# Rattus norvegicus Nat1 (Arylamine N-acetyltransferase 1) [P50297]

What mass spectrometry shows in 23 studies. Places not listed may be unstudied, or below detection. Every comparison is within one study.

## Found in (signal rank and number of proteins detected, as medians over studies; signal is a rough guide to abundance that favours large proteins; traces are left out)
- liver	no. 1200 of 2600 (11 studies, middle half 1100 to 1400)
- kidney	no. 2000 of 5100 (4 studies, 1600 to 2300)
- urine	no. 1300 of 1900 (1 study)
- RCS cells	no. 1900 of 3400 (1 study)
- NR8383 cells	no. 2700 of 6000 (1 study)
- submandibular gland	no. 2700 of 4700 (1 study)
- cerebral cortex	no. 2500 of 3900 (1 study)
- neurointermediate lobe of pituitary	no. 3500 of 7300 (2 studies, 3200 to 3700)
- kidney tubules	no. 3700 of 5900 (1 study)
- lung	no. 3900 of 6400 (2 studies, 1800 to 5900)
- glomerulus	no. 4000 of 6200 (1 study)
- heart	no. 4700 of 6700 (1 study)
- INS-1E cells	no. 6300 of 10000 (1 study)

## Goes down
- bile acid diet (1% w/w, 10 days) vs control diet — colonic epithelial cells isolated from male Wistar Munich rats — 1.6x (n=5)

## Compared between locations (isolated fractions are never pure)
- cytoplasm vs total lysate — Rattus norvegicus INS-1E cells — 2.1x higher (n=3)
- liver vs brain — Rattus norvegicus — 10x higher (n=8, technical repeats)
- testis vs liver, both fresh frozen — Rattus norvegicus — 2.6x lower (n=4)